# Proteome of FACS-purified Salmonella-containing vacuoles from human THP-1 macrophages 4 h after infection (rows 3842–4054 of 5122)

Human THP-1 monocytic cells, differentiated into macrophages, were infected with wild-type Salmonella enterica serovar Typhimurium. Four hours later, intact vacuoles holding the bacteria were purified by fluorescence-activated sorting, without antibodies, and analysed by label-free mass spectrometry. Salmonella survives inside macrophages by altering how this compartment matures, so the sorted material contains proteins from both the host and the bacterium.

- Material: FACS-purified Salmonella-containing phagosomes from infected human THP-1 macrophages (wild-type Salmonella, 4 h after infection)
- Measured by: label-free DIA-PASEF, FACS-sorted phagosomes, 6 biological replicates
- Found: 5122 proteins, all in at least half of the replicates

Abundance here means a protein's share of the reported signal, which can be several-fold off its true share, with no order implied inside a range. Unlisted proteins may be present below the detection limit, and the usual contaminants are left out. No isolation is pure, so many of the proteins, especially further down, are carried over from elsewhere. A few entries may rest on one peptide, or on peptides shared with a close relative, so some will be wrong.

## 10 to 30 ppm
Gene name	Description	Organism	Usual location
ACACA	Acetyl-CoA carboxylase 1	Homo sapiens	cytoplasm and cytosol
AIP	AH receptor-interacting protein	Homo sapiens	cytoplasm
AP3D1	AP-3 complex subunit delta-1	Homo sapiens	cytoplasm and Golgi
AP3M1	AP-3 complex subunit mu-1	Homo sapiens	Golgi and cytoplasmic vesicle membrane
ARAF	Serine/threonine-protein kinase A-Raf	Homo sapiens	
argB	Acetylglutamate kinase	Salmonella enterica	
argE	Acetylornithine deacetylase	Salmonella enterica	
argG	Argininosuccinate synthase	Salmonella enterica	
artJ	Arginine ABC transporter substrate-binding protein	Salmonella enterica	
ATRAID	All-trans retinoic acid-induced differentiation factor	Homo sapiens	nucleus and cell membrane
BAIAP2	BAR/IMD domain-containing adapter protein 2	Homo sapiens	cytoplasm and membrane
BIN2	Bridging integrator 2	Homo sapiens	cytoplasm and cell projection
BLZF1	Golgin-45	Homo sapiens	Golgi and nucleus
BMP2K	BMP-2-inducible protein kinase	Homo sapiens	nucleus
BPIFA1	BPI fold-containing family A member 1	Homo sapiens	secreted
btuB	Vitamin B12 transporter BtuB	Salmonella enterica	
C19orf25	UPF0449 protein C19orf25	Homo sapiens	
C1GALT1C1	C1GALT1-specific chaperone 1	Homo sapiens	membrane
CALHM2	Calcium homeostasis modulator protein 2	Homo sapiens	cell membrane
CAMK1	Calcium/calmodulin-dependent protein kinase type 1	Homo sapiens	cytoplasm and nucleus
CCNY	Cyclin-Y	Homo sapiens	cell membrane and nucleus
CEBPZOS	Protein CEBPZOS	Homo sapiens	mitochondrion
COG1	Conserved oligomeric Golgi complex subunit 1	Homo sapiens	Golgi
COG6	Conserved oligomeric Golgi complex subunit 6	Homo sapiens	Golgi
COIL	Coilin	Homo sapiens	nucleus and cajal body
COMMD9	COMM domain-containing protein 9	Homo sapiens	nucleus and cytoplasmic vesicle
CPEB2	Cytoplasmic polyadenylation element-binding protein 2	Homo sapiens	cytoplasm
creA	Protein CreA	Salmonella enterica	
CSNK1G2	Casein kinase I isoform gamma-2	Homo sapiens	cytoplasm and cell cortex
cysQ	3'(2'),5'-bisphosphate nucleotidase CysQ	Salmonella enterica	
dadA	D-amino acid dehydrogenase	Salmonella enterica	
dcp	Dipeptidyl carboxypeptidase II	Salmonella enterica	
DDX47	Probable ATP-dependent RNA helicase DDX47	Homo sapiens	nucleus and nucleolus
DNM3	Dynamin-3	Homo sapiens	cytoplasm and cytoskeleton
DPAGT1	UDP-N-acetylglucosamine--dolichyl-phosphate N-acetylglucosaminephosphotransferase	Homo sapiens	endoplasmic reticulum
ECE1	Endothelin-converting enzyme 1	Homo sapiens	cell membrane
EIF3H	Eukaryotic translation initiation factor 3 subunit H	Homo sapiens	cytoplasm
EIF4H	Eukaryotic translation initiation factor 4H	Homo sapiens	cytoplasm and perinuclear region
EPHX2	Bifunctional epoxide hydrolase 2	Homo sapiens	cytoplasm and peroxisome
EPHX4	Epoxide hydrolase 4	Homo sapiens	membrane
EXOSC10	Exosome complex component 10	Homo sapiens	cytoplasm and nucleus
fabH	Beta-ketoacyl-[acyl-carrier-protein] synthase III	Salmonella enterica	
FABP3	Fatty acid-binding protein, heart	Homo sapiens	cytoplasm
FAM136A	Protein FAM136A	Homo sapiens	
FAM8A1	Protein FAM8A1	Homo sapiens	membrane
FARSA	Phenylalanine--tRNA ligase alpha subunit	Homo sapiens	cytoplasm
FEM1B	Protein fem-1 homolog B	Homo sapiens	cytoplasm and nucleus
FEN1	Flap endonuclease 1	Homo sapiens	nucleus and nucleolus
ffh	Signal recognition particle protein	Salmonella enterica	
fruA	PTS fructose transporter subunit IIBC	Salmonella enterica	
gabT	4-aminobutyrate aminotransferase	Salmonella enterica	
GCC2	GRIP and coiled-coil domain-containing protein 2	Homo sapiens	cytoplasm and Golgi
GDPD3	Lysophospholipase D GDPD3	Homo sapiens	membrane and cytoplasm
GET1	Guided entry of tail-anchored proteins factor 1	Homo sapiens	endoplasmic reticulum
GIMAP1	GTPase IMAP family member 1	Homo sapiens	endoplasmic reticulum and Golgi
glgC	Glucose-1-phosphate adenylyltransferase	Salmonella enterica	
glmU	Bifunctional protein GlmU	Salmonella enterica	
gloA	Lactoylglutathione lyase	Salmonella enterica	
glyQ	Glycine--tRNA ligase alpha subunit	Salmonella enterica	
GORASP1	Golgi reassembly-stacking protein 1	Homo sapiens	Golgi and endoplasmic reticulum
GPC1	Glypican-1	Homo sapiens	cell membrane and endosome
GRWD1	Glutamate-rich WD repeat-containing protein 1	Homo sapiens	nucleus and nucleolus
GSS	Glutathione synthetase	Homo sapiens	
GYS1	Glycogen [starch] synthase, muscle	Homo sapiens	
HDDC2	5'-deoxynucleotidase HDDC2	Homo sapiens	
HNRNPH2	Heterogeneous nuclear ribonucleoprotein H2	Homo sapiens	nucleus and nucleoplasm
HRH1	Histamine H1 receptor	Homo sapiens	cell membrane
HSP90AB4P	Putative heat shock protein HSP 90-beta 4	Homo sapiens	cytoplasm
HTRA2	Serine protease HTRA2, mitochondrial	Homo sapiens	mitochondrion and endoplasmic reticulum
hutU	Urocanate hydratase	Salmonella enterica	
IFI44L	Interferon-induced protein 44-like	Homo sapiens	cytoplasm
IK	Protein Red	Homo sapiens	nucleus and nucleoplasm
IL36G	Interleukin-36 gamma	Homo sapiens	cytoplasm and secreted
ILK	Scaffold protein ILK	Homo sapiens	cell junction and focal adhesion
IRGQ	Immunity-related GTPase family Q protein	Homo sapiens	lysosome and cytoplasmic vesicle
ISCA1	Iron-sulfur cluster assembly 1 homolog, mitochondrial	Homo sapiens	mitochondrion
ISYNA1	Inositol-3-phosphate synthase 1	Homo sapiens	cytoplasm
KCNAB2	Voltage-gated potassium channel subunit beta-2	Homo sapiens	cytoplasm and membrane
KCTD12	BTB/POZ domain-containing protein KCTD12	Homo sapiens	presynaptic cell membrane and postsynaptic cell membrane
kdgR	DNA-binding transcriptional regulator KdgR	Salmonella enterica	
LAMC1	Laminin subunit gamma-1	Homo sapiens	secreted and extracellular space
LARP4B	La-related protein 4B	Homo sapiens	cytoplasm and cytosol
LAT	Linker for activation of T-cells family member 1	Homo sapiens	cell membrane
LRRC25	Leucine-rich repeat-containing protein 25	Homo sapiens	membrane and cytoplasm
LRRFIP1	Leucine-rich repeat flightless-interacting protein 1	Homo sapiens	nucleus and cytoplasm
LSM14A	Protein LSM14 homolog A	Homo sapiens	cytoplasm and p-body
MAGOH/MAGOHB	Protein mago nashi homolog	Homo sapiens	nucleus and cytoplasm
MAPRE1	Microtubule-associated protein RP/EB family member 1	Homo sapiens	cytoplasm and cytoskeleton
MCFD2	Multiple coagulation factor deficiency protein 2	Homo sapiens	endoplasmic reticulum and Golgi
MCM5	DNA replication licensing factor MCM5	Homo sapiens	nucleus and chromosome
MFSD12	Major facilitator superfamily domain-containing protein 12	Homo sapiens	melanosome membrane and lysosome
MMS19	MMS19 nucleotide excision repair protein homolog	Homo sapiens	nucleus and cytoplasm
mog	Molybdopterin adenylyltransferase	Salmonella enterica	
MPG	DNA-3-methyladenine glycosylase	Homo sapiens	cytoplasm and mitochondrion
mrcB	Penicillin-binding protein 1B	Salmonella enterica	
MTERF1	Transcription termination factor 1, mitochondrial	Homo sapiens	mitochondrion
MTMR10	Myotubularin-related protein 10	Homo sapiens	
MTSS1	Protein MTSS 1	Homo sapiens	cytoplasm and cytoskeleton
NAA15	N-alpha-acetyltransferase 15, NatA auxiliary subunit	Homo sapiens	cytoplasm and nucleus
NAMPT	Nicotinamide phosphoribosyltransferase	Homo sapiens	nucleus and cytoplasm
NEK5	Serine/threonine-protein kinase Nek5	Homo sapiens	cell projection and cilium
NEMF	Ribosome quality control complex subunit NEMF	Homo sapiens	cytoplasm and cytosol
NIFK	MKI67 FHA domain-interacting nucleolar phosphoprotein	Homo sapiens	nucleus and nucleolus
NIPA1	Magnesium transporter NIPA1	Homo sapiens	cell membrane and early endosome
NOP9	Nucleolar protein 9	Homo sapiens	
NRDC	Nardilysin	Homo sapiens	mitochondrion and cell projection
NSUN3	tRNA (cytosine(34)-C(5))-methyltransferase, mitochondrial	Homo sapiens	mitochondrion
NUDT21	Cleavage and polyadenylation specificity factor subunit 5	Homo sapiens	nucleus and cytoplasm
NUMA1	Nuclear mitotic apparatus protein 1	Homo sapiens	nucleus and nucleoplasm
NUP37	Nucleoporin Nup37	Homo sapiens	chromosome and centromere
oppF	ABC transporter ATP-binding protein	Salmonella enterica	
panC	Pantothenate synthetase	Salmonella enterica	
PFDN2	Prefoldin subunit 2	Homo sapiens	nucleus and cytoplasm
phnS	Periplasmic binding component of 2-aminoethylphosphonate transporter	Salmonella enterica	
phoL	PhoH family protein	Salmonella enterica	
PIGG	GPI ethanolamine phosphate transferase 2, catalytic subunit	Homo sapiens	endoplasmic reticulum
PIGO	GPI ethanolamine phosphate transferase 3, catalytic subunit	Homo sapiens	endoplasmic reticulum
PIP4P2	Type 2 phosphatidylinositol 4,5-bisphosphate 4-phosphatase	Homo sapiens	late endosome membrane and lysosome
PKN1	Serine/threonine-protein kinase N1	Homo sapiens	cytoplasm and nucleus
PLEKHA2	Pleckstrin homology domain-containing family A member 2	Homo sapiens	cytoplasm and cell membrane
pliC	C-type lysozyme inhibitor	Salmonella enterica	
PLS1	Plastin-1	Homo sapiens	cytoplasm and cell projection
POM121C	Nuclear envelope pore membrane protein POM 121C	Homo sapiens	nucleus and nuclear pore complex
POMGNT2	Protein O-linked-mannose beta-1,4-N-acetylglucosaminyltransferase 2	Homo sapiens	endoplasmic reticulum
POMK	Protein O-mannose kinase	Homo sapiens	endoplasmic reticulum
PPFIBP1	Liprin-beta-1	Homo sapiens	cytoplasm and cell cortex
PPP1R12A	Protein phosphatase 1 regulatory subunit 12A	Homo sapiens	cytoplasm and cytoskeleton
PPP2R2A	Serine/threonine-protein phosphatase 2A 55 kDa regulatory subunit B alpha isoform	Homo sapiens	
prc	Carboxy terminal-processing peptidase	Salmonella enterica	
prfB	Peptide chain release factor 2	Salmonella enterica	
PROS1	Vitamin K-dependent protein S	Homo sapiens	secreted
proX	Glycine betaine-binding periplasmic protein	Salmonella enterica	
PRRC2C	Protein PRRC2C	Homo sapiens	cytoplasm and stress granule
PSMD14	26S proteasome non-ATPase regulatory subunit 14	Homo sapiens	
ptpS	6-carboxy-5,6,7,8-tetrahydropterin synthase	Salmonella enterica	
purE	N5-carboxyaminoimidazole ribonucleotide mutase	Salmonella enterica	
PUSL1	tRNA pseudouridine synthase-like 1	Homo sapiens	
RAB11FIP1	Rab11 family-interacting protein 1	Homo sapiens	recycling endosome and cytoplasmic vesicle
RCL1	RNA 3'-terminal phosphate cyclase-like protein	Homo sapiens	nucleus and nucleolus
RFC4	Replication factor C subunit 4	Homo sapiens	nucleus
rhlB	ATP-dependent RNA helicase RhlB	Salmonella enterica	
RHOBTB3	Rho-related BTB domain-containing protein 3	Homo sapiens	Golgi
RIC1	Guanine nucleotide exchange factor subunit RIC1	Homo sapiens	cytoplasm and cytosol
RNASE7	Ribonuclease 7	Homo sapiens	secreted
RNASEH1	Ribonuclease H1	Homo sapiens	cytoplasm
RNPEP	Aminopeptidase B	Homo sapiens	secreted
RO60	RNA-binding protein RO60	Homo sapiens	cytoplasm
rph	Ribonuclease PH	Salmonella enterica	
RUFY1	RUN and FYVE domain-containing protein 1	Homo sapiens	early endosome membrane
SAFB	Scaffold attachment factor B1	Homo sapiens	nucleus
SEC22A	Vesicle-trafficking protein SEC22a	Homo sapiens	endoplasmic reticulum
SEC31A	Protein transport protein Sec31A	Homo sapiens	cytoplasm and cytoplasmic vesicle
seqA	Negative modulator of initiation of replication	Salmonella enterica	
SERPINB2	Plasminogen activator inhibitor 2	Homo sapiens	cytoplasm and secreted
sfcA	NAD-dependent malic enzyme	Salmonella enterica	
SIRT2	NAD-dependent protein deacetylase sirtuin-2	Homo sapiens	nucleus and cytoplasm
SL1344_1568	Class I SAM-dependent methyltransferase	Salmonella enterica	
SL1344_1760	PTS mannose/fructose/sorbose transporter subunit IIC	Salmonella enterica	
SL1344_3106	Polysaccharide deacetylase	Salmonella enterica	
SLAMF8	SLAM family member 8	Homo sapiens	membrane
SLC12A4	Solute carrier family 12 member 4	Homo sapiens	cell membrane
SLC25A38	Mitochondrial glycine transporter	Homo sapiens	mitochondrion
SLC39A1	Zinc transporter ZIP1	Homo sapiens	cell membrane and endoplasmic reticulum
SLC39A11	Zinc transporter ZIP11	Homo sapiens	cell membrane and nucleus
SLC43A2	Large neutral amino acids transporter small subunit 4	Homo sapiens	cell membrane and basolateral cell membrane
SLC4A2	Anion exchange protein 2	Homo sapiens	apical cell membrane and basolateral cell membrane
SLC5A3	Sodium/myo-inositol cotransporter	Homo sapiens	apical cell membrane and basolateral cell membrane
SMCHD1	Structural maintenance of chromosomes flexible hinge domain-containing protein 1	Homo sapiens	chromosome
SNRPD1	Small nuclear ribonucleoprotein Sm D1	Homo sapiens	cytoplasm and cytosol
SPHK1	Sphingosine kinase 1	Homo sapiens	cytoplasm and nucleus
SPP1	Osteopontin	Homo sapiens	secreted
SRSF10	Serine/arginine-rich splicing factor 10	Homo sapiens	nucleus and cytoplasm
sseA	Sulfurtransferase	Salmonella enterica	
ssrB	Two component system response regulator	Salmonella enterica	
STIM2	Stromal interaction molecule 2	Homo sapiens	endoplasmic reticulum
STK3	Serine/threonine-protein kinase 3	Homo sapiens	cytoplasm and nucleus
STRIP1	Striatin-interacting protein 1	Homo sapiens	cytoplasm
SYS1	Protein SYS1 homolog	Homo sapiens	Golgi
TM4SF19	Transmembrane 4 L6 family member 19	Homo sapiens	lysosome and cytoplasm
TMEM106A	Transmembrane protein 106A	Homo sapiens	cell membrane
TMEM219	Insulin-like growth factor-binding protein 3 receptor	Homo sapiens	cell membrane
TMEM222	Transmembrane protein 222	Homo sapiens	membrane and cell projection
TMEM242	Transmembrane protein 242	Homo sapiens	mitochondrion
TMEM260	Protein O-mannosyl-transferase TMEM260	Homo sapiens	endoplasmic reticulum and membrane
TMEM69	Transmembrane protein 69	Homo sapiens	membrane
TNPO3	Transportin-3	Homo sapiens	nucleus and cytoplasm
TOR3A	Torsin-3A	Homo sapiens	cytoplasm and endoplasmic reticulum
TRAPPC8	Trafficking protein particle complex subunit 8	Homo sapiens	Golgi
TRUB2	Pseudouridylate synthase TRUB2, mitochondrial	Homo sapiens	mitochondrion
TSPAN15	Tetraspanin-15	Homo sapiens	cell membrane and late endosome membrane
TTC19	Tetratricopeptide repeat protein 19, mitochondrial	Homo sapiens	mitochondrion
UBA7	Ubiquitin-like modifier-activating enzyme 7	Homo sapiens	cytoplasm and nucleus
UBTD1	Ubiquitin domain-containing protein 1	Homo sapiens	
udg	UDP-glucose 6-dehydrogenase	Salmonella enterica	
UGP2	UTP--glucose-1-phosphate uridylyltransferase	Homo sapiens	cytoplasm
ULBP2	UL16-binding protein 2	Homo sapiens	cell membrane and endoplasmic reticulum
UTP15	U3 small nucleolar RNA-associated protein 15 homolog	Homo sapiens	nucleus and nucleolus
UTP20	Small subunit processome component 20 homolog	Homo sapiens	nucleus and nucleolus
VAV3	Guanine nucleotide exchange factor VAV3	Homo sapiens	
VPS37C	Vacuolar protein sorting-associated protein 37C	Homo sapiens	late endosome membrane
VPS41	Vacuolar protein sorting-associated protein 41 homolog	Homo sapiens	endosome membrane and late endosome membrane
yceI	Protein YceI	Salmonella enterica	
yejK	Nucleoid-associated protein YejK	Salmonella enterica	
ygiM	Hypothetical signal transduction protein	Salmonella enterica	
ygiN	Antibiotic biosynthesis monooxygenase	Salmonella enterica	
yhbJ	RNase adapter protein RapZ	Salmonella enterica	
yhbL	Glyoxalase	Salmonella enterica	
yhgI	Fe/S biogenesis protein NfuA	Salmonella enterica	
yicH	AsmA family protein	Salmonella enterica	
yidC	Membrane protein insertase YidC	Salmonella enterica	
yrbH	Arabinose 5-phosphate isomerase	Salmonella enterica	
ZC3H15	Zinc finger CCCH domain-containing protein 15	Homo sapiens	cytoplasm and nucleus
ZFP36L1	mRNA decay activator protein ZFP36L1	Homo sapiens	nucleus and cytoplasm